Metabolites in Toxoplasma gondii tachyzoites grown in human foreskin fibroblasts (HILIC negative mode)

Tachyzoites of Toxoplasma gondii, the rapidly dividing stage of the parasite, were grown for two days in human foreskin fibroblasts, the standard host cell for culturing this parasite. Parasites were freed by needle passage, filter-purified and extracted in acetonitrile, then analysed by hydrophilic interaction LC-MS in negative ion mode.

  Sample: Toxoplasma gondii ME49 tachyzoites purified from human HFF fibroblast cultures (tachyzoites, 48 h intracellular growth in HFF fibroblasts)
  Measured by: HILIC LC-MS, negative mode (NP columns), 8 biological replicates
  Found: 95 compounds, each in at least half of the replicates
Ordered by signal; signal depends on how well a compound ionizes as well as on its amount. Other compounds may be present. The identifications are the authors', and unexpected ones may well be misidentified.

1. Lactic acid
2. Glutamic acid
3. Oleic acid
4. Palmitic acid
5. Aspartic acid
6. Succinic acid
7. Galactitol
8. Myristic acid
9. Hypoxanthine
10. Stearic acid
11. Inosine: detected in 7 of 8
12. Taurine
13. Leucine
14. Isoleucine
15. Succinimide
16. Pantothenic acid: detected in 7 of 8
17. Phenylalanine
18. Succinic semialdehyde: detected in 5 of 8
19. Fumaric acid
20. UDP-N-acetylglucosamine: detected in 5 of 8
21. Pyruvic acid
22. Uridine: detected in 7 of 8
23. Uracil
24. FA 9:0
25. UDP-galactose: detected in 4 of 8
26. Linoleic acid
27. Hydroxyglutaric acid: detected in 5 of 8
28. Alanine
29. 2-Oxoglutaric acid
30. Guanosine: detected in 5 of 8
31. Proline
32. GABA
33. AMP: detected in 4 of 8
34. Adenosine: detected in 5 of 8
35. Lauric acid
36. Adenine: detected in 7 of 8
37. Threonine: detected in 7 of 8
38. Methionine: detected in 7 of 8
39. Glycerophosphoglycerol: detected in 6 of 8
40. Glycerol
41. Arachidonic acid: detected in 4 of 8
42. Cytidine
43. Threonine 3-phosphate
44. Pentadecanoic acid
45. Aminoadipic acid: detected in 7 of 8
46. Glycerophosphoinositol: detected in 7 of 8
47. Glycerol 3-phosphate
48. Guanine
49. Glycerophosphoethanolamine: detected in 7 of 8
50. Nicotinamide: detected in 5 of 8
51. Hydroxyoctadecadienoic acid: detected in 6 of 8
52. Arabitol: detected in 5 of 8
53. Malonic acid
54. Nicotinic acid
55. Caprylic acid
56. Phosphoglycolate: detected in 7 of 8
57. Hydroxybutyric acid
58. Threonic acid: detected in 6 of 8
59. 5-Aminolevulinic acid
60. Orotic acid
61. Methyl linoleate
62. Erythritol
63. Glutamine: detected in 4 of 8
64. Tyrosyltyrosine
65. Glycine: detected in 6 of 8
66. Cinnamic acid: detected in 7 of 8
67. ATP: detected in 4 of 8
68. Epoxyeicosatrienoic acid
69. Tretinoin: detected in 5 of 8
70. Hexadecanal
71. Oxophosphonobutanoate: detected in 6 of 8
72. Valeric acid: detected in 5 of 8
73. O-Succinylhomoserine
74. Xanthosine
75. Serine: detected in 4 of 8
76. Acetylglycine: detected in 5 of 8
77. LPI
78. Glyceric acid
79. Leucylvaline
80. Inositol: detected in 5 of 8
81. Phenylpyruvic acid: detected in 4 of 8
82. Leucylleucine: detected in 7 of 8
83. Uric acid: detected in 6 of 8
84. Cresol sulfate
85. Acetyl-5-methoxykynurenamine: detected in 7 of 8
86. Oleoylethanolamide: detected in 7 of 8
87. Phosphoethanolamine: detected in 6 of 8
88. Deoxyinosine: detected in 4 of 8
89. Oleoylglycine: detected in 6 of 8
90. Deoxycytidine: detected in 6 of 8
91. Erythrose: detected in 7 of 8
92. Acetylasparagine: detected in 4 of 8
93. Octadecanal: detected in 6 of 8
94. Acetamidobutanoic acid: detected in 5 of 8
95. Cysteinesulfinic acid: detected in 6 of 8

Lactic acid, glutamic acid and oleic acid are the strongest signals, and nucleotide sugars such as UDP-N-acetylglucosamine and UDP-galactose are among the detected metabolites. Some signal may come from host material carried through the purification.